# gspt1 – G1 to S phase transition 1 in Danio rerio

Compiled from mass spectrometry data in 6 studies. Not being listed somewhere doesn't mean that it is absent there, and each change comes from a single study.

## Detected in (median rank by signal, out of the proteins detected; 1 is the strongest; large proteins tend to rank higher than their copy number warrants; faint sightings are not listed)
embryo | rank 440 of 7700 (1 study)
larva | rank 1200 of 6000 (1 study)
liver | rank 2400 of 5200 (1 study)
larval trunk | rank 3200 of 5700 (1 study)
atrium | rank 3400 of 5300 (1 study)
ventricle | rank 3400 of 5000 (1 study)

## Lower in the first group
day 14 (stationary phase) vs day 8 (exponential phase) — zebrafish PAC2 embryonic cell line cultured cells — 2-fold (n=4)